Kctd5 – BTB/POZ domain-containing protein KCTD5 in Rattus norvegicus [B5DEL1]

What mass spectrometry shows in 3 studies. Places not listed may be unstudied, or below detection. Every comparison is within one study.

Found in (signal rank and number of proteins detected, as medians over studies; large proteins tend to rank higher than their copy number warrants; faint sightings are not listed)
• cultured neuronal cells — rank 4300 of 6300 (1 study)
• INS-1E cells — rank 5900 of 10000 (1 study)

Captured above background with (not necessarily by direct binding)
• anti-AKAP2 immunoprecipitations from primary rat cardiac fibroblasts | AKAP2 immunoprecipitation vs control IgG | quantified only in AKAP2 IP (n=3)